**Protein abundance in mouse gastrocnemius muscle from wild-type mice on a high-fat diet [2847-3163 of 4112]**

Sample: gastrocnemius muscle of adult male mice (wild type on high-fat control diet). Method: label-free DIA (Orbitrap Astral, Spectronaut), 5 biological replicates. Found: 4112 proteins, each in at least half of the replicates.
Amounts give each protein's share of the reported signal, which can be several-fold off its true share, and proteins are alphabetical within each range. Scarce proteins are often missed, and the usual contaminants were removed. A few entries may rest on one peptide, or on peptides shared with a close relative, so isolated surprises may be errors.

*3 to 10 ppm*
- Abcg2 [Q7TMS5]
- Ablim1 [Q8K4G5]
- Ache [P21836]
- Acsf3 [Q3URE1]
- Ahcyl2 [Q68FL4]
- Ak6 [Q8VCP8]
- Alg3 [Q8K2A8]
- Ap1g1 [P22892]
- Ap1m1 [P35585]
- Arfgap1 [Q9EPJ9]
- Arfgef2 [A2A5R2]
- Atl3 [Q91YH5]
- Bccip [Q9CWI3]
- C1qtnf9 [Q4ZJN1]
- C4b [P01029]
- Cad [B2RQC6]
- Cars2 [Q8BYM8]
- Cd300lg [Q1ERP8]
- Cdc42bpg [Q80UW5]
- Cdk16 [Q04735]
- Cdk5rap3 [Q99LM2]
- Chchd7 [Q8K2Q5]
- Ciao1 [Q99KN2]
- Cmtm7 [Q9ESD6]
- Cnpy3 [Q9DAU1]
- Cpne5 [Q8JZW4]
- Cradd [O88843]
- Ctdnep1 [Q3TP92]
- Dcakd [Q8BHC4]
- Dcps [Q9DAR7]
- Dctpp1 [Q9QY93]
- Deptor [Q570Y9]
- Dhx15 [O35286]
- Dnajc8 [Q6NZB0]
- Dnph1 [Q80VJ3]
- Dph3 [Q8K0W9]
- Dpp9 [Q8BVG4]
- Echdc2 [Q3TLP5]
- Ecm1 [Q61508]
- Edc4 [Q3UJB9]
- Entpd2 [O55026]
- Epm2aip1 [Q8VEH5]
- Erlin1 [Q91X78]
- Ezr [P26040]
- Fkbp9 [Q9Z247]
- Fn3krp [Q8K274]
- Galt [Q03249]
- Ganc [Q8BVW0]
- Gfus [P23591]
- Guf1 [Q8C3X4]
- H2-L [P01897]
- Hars2 [Q99KK9]
- Hebp1 [Q9R257]
- Hexa [P29416]
- Hnrnpll [Q921F4]
- Hnrnpul1 [Q8VDM6]
- Hprt1 [P00493]
- Igha [A0A0A6YXW6]
- Ilf3 [Q9Z1X4]
- Klhl22 [Q99JN2]
- Kti12 [Q9D1R2]
- Ldah [Q8BVA5]
- Lrrc38 [A2VDH3]
- Lrrfip1 [Q3UZ39]
- Mbl2 [P41317]
- Mfsd3 [Q5U419]
- Micu3 [Q9CTY5]
- Mrpl16 [Q99N93]
- Mrpl33 [Q9CQP0]
- Mrpl34 [Q99N91]
- Mrpl44 [Q9CY73]
- Mrpl55 [Q9CZ83]
- Mrpl9 [Q99N94]
- Mrps10 [Q80ZK0]
- Mrps14 [Q9CR88]
- Mrps23 [Q8VE22]
- Mrps28 [Q9CY16]
- Mrps9 [Q9D7N3]
- Ndrg3 [Q9QYF9]
- Nfix [P70257]
- Nln [Q91YP2]
- Nmral1 [Q8K2T1]
- Nop56 [Q9D6Z1]
- Nudt19 [P11930]
- Nudt21 [Q9CQF3]
- Odr4 [Q4PJX1]
- Palm [Q9Z0P4]
- Pet100 [P0DJE0]
- Pi4k2a [Q2TBE6]
- Pir [Q9D711]
- Plin5 [Q8BVZ1]
- Pllp [Q9DCU2]
- Ppbp [Q9EQI5]
- Ppih [Q9D868]
- Ppp2r5d [Q7TNL5]
- Ppp6c [Q9CQR6]
- Ppp6r1 [Q7TSI3]
- Ppt1 [O88531]
- Ptpmt1 [Q66GT5]
- Ptpn1 [P35821]
- Q6PIU9 (Uncharacterized protein FLJ45252 homolog)
- Raly [Q64012]
- Rdh11 [Q9QYF1]
- Retreg1 [Q8VE91]
- Rilp [Q5ND29]
- Rpa2 [Q62193]
- Rpl3 [P27659]
- Saa4 [P31532]
- Safb [D3YXK2]
- Saraf [Q8R3Q0]
- Sbspon [Q3UPR9]
- Scfd1 [Q8BRF7]
- Sec23ip [Q6NZC7]
- Septin6 [Q9R1T4]
- Septin9 [Q80UG5]
- Sf3b5 [Q923D4]
- Slc3a2 [P10852]
- Smc3 [Q9CW03]
- Snrpc [Q62241]
- Spcs3 [Q6ZWQ7]
- Srp9 [P49962]
- Srrt [Q99MR6]
- Stx7 [O70439]
- Tcea1 [P10711]
- Tcea3 [P23881]
- Timm22 [Q9CQ85]
- Timm29 [Q8BGX2]
- Tmem30a [Q8VEK0]
- Tnpo1 [Q8BFY9]
- Tnpo3 [Q6P2B1]
- Tpbgl [Q8C013]
- Tsc22d1 [P62500]
- Ttc38 [A3KMP2]
- Tubg1/Tubg2 [P83887]
- Uba6 [Q8C7R4]
- Vti1a [O89116]
- Wars2 [Q9CYK1]
- Wdsub1 [Q9D0I6]
- Wnk1 [P83741]
- Wwp1 [Q8BZZ3]
- Zer1 [Q80ZJ6]
- Znf207 [Q9JMD0]
- Zpr1 [Q62384]

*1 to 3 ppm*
- Acbd3 [Q8BMP6]
- Acy3 [Q91XE4]
- Agfg1 [Q8K2K6]
- Agk [Q9ESW4]
- Ak4 [Q9WUR9]
- Aldh9a1 [Q9JLJ2]
- Api5 [O35841]
- Arhgap1 [Q5FWK3]
- Arpc1b [Q9WV32]
- Arrb1 [Q8BWG8]
- Atf1/Creb1 [P81269]
- Atp13a1 [Q9EPE9]
- Bag1 [Q60739]
- C9 [P06683]
- Calcoco1 [Q8CGU1]
- Cbr3 [Q8K354]
- Ccdc22 [Q9JIG7]
- Ccdc6 [D3YZP9]
- Cd93 [O89103]
- Cdc5l [Q6A068]
- Chad [O55226]
- Cilp [Q66K08]
- Colgalt1 [Q8K297]
- Cox19 [Q8K0C8]
- Cpn2 [Q9DBB9]
- Cpq [Q9WVJ3]
- Cyb5d2 [Q5SSH8]
- D17h6s53e [Q9Z1R4]
- Dapk2 [Q8VDF3]
- Dcaf7 [P61963]
- Dctn5 [Q9QZB9]
- Dennd10 [Q9D8N2]
- Dennd4b [Q3U1Y4]
- Dnaja1 [P63037]
- Dnajc7 [Q9QYI3]
- Dohh [Q99LN9]
- Dph5 [Q9CWQ0]
- Dsp [E9Q557]
- Dyrk1a [Q61214]
- Ears2 [Q9CXJ1]
- Ehd3 [Q9QXY6]
- Ei24 [Q61070]
- Emilin1 [Q99K41]
- Emp3 [O35912]
- Epb42 [P49222]
- Exoc8 [Q6PGF7]
- Faf2 [Q3TDN2]
- Fam98c [E9PYD1]
- Fbln1 [Q08879]
- Fbln2 [P37889]
- Fbxo3 [Q9DC63]
- Fbxo6 [Q9QZN4]
- Fgf1 [P61148]
- Flii [Q9JJ28]
- Fntb [Q8K2I1]
- Gapvd1 [Q6PAR5]
- Gbp2 [Q9Z0E6]
- Ggps1 [Q9WTN0]
- Glrx2 [Q923X4]
- Gnai3 [Q9DC51]
- Gtpbp1 [O08582]
- Hacd3 [Q8K2C9]
- Heatr3 [Q8BQM4]
- Hnmt [Q91VF2]
- Hscb [Q8K3A0]
- Hspa13 [Q8BM72]
- Igkv5-48 [P01642]
- Iqgap2 [Q3UQ44]
- Islr [Q6GU68]
- Klc4 [Q9DBS5]
- Lgals3 [P16110]
- Lpin1 [Q91ZP3]
- Lrp1 [Q91ZX7]
- Lrrfip2 [Q91WK0]
- Ltbp4 [Q8K4G1]
- Ly6e [Q64253]
- M6pr [P24668]
- Marchf5 [Q3KNM2]
- Masp2 [Q91WP0]
- Mboat7 [Q8CHK3]
- Mcrip2 [Q9CQB2]
- Micu1 [Q8VCX5]
- Mrpl21 [Q9D1N9]
- Mrpl22 [Q8BU88]
- Mrpl27 [Q99N92]
- Mrps31 [Q61733]
- Mtif2 [Q91YJ5]
- Myadm [O35682]
- Myg1 [Q9JK81]
- Myo18b [E9PV66]
- Myo1d [Q5SYD0]
- Naa10 [Q9QY36]
- Naga [Q9QWR8]
- Naprt [Q8CC86]
- Nmrk2 [Q9D7C9]
- Nrbp1 [Q99J45]
- Nsun3 [Q8CCT7]
- Nudcd1 [Q6PIP5]
- Numa1 [E9Q7G0]
- Nup85 [Q8R480]
- Osbpl1a [Q91XL9]
- Ostn [P61364]
- Oxa1l [Q8BGA9]
- P01662 (Ig kappa chain V-III region ABPC 22/PC 9245)
- Pak3 [Q61036]
- Paox [Q8C0L6]
- Parp1 [P11103]
- Pde12 [Q3TIU4]
- Pde2a [Q922S4]
- Pgm2 [Q7TSV4]
- Pltp [P55065]
- Ppcs [Q8VDG5]
- Ppil3 [Q9D6L8]
- Ppp1r11 [Q8K1L5]
- Ppp6r2 [Q8R3Q2]
- Prdx4 [O08807]
- Prkg1 [P0C605]
- Prss23 [Q9D6X6]
- Prss39 [O70169]
- Pspc1 [Q8R326]
- Pycr3 [Q9DCC4]
- Rbbp4 [Q60972]
- Rbm25 [B2RY56]
- Rbp1 [Q00915]
- Rcn3 [Q8BH97]
- Rhag [Q9QUT0]
- Rnf126 [Q91YL2]
- Rrbp1 [Q99PL5]
- Rrm1 [P07742]
- Sacs [Q9JLC8]
- Sars2 [Q9JJL8]
- Scfd2 [Q8BTY8]
- Sco2 [Q8VCL2]
- Senp8 [Q9D2Z4]
- Serhl [Q9EPB5]
- Sf3a3 [Q9D554]
- Skic8 [Q9ERF3]
- Skt [A2AQ25]
- Slc25a51 [Q5HZI9]
- Slc35b1 [P97858]
- Smpd2 [O70572]
- Smpdl3b [P58242]
- Smu1 [Q3UKJ7]
- Snapin [Q9Z266]
- Snrpf [P62307]
- Snw1 [Q9CSN1]
- Specc1l [Q2KN98]
- Srm [Q64674]
- Srpk2 [O54781]
- Tarbp2 [P97473]
- Tfb1m [Q8JZM0]
- Tfeb [Q9R210]
- Tlcd4 [Q8CGF5]
- Tm9sf2 [P58021]
- Tmem160 [Q9D938]
- Tmem201 [A2A8U2]
- Tmem63b [Q3TWI9]
- Tmod3 [Q9JHJ0]
- Tor1aip2 [Q8BYU6]
- Tprg1l [Q9DBS2]
- Tpsb2 [P21845]
- Trafd1 [Q3UDK1]
- Trnt1 [Q8K1J6]
- Tsc22d4 [Q9EQN3]
- Txnip [Q8BG60]
- Ube2a [Q9Z255]
- Ube3c [Q80U95]
- Ubl3 [Q9Z2M6]
- Umad1 [E0CXP6]
- Vamp8 [O70404]
- Vasp [P70460]
- Vps33a [Q9D2N9]
- Yif1a [Q91XB7]
- Ythdf3 [Q8BYK6]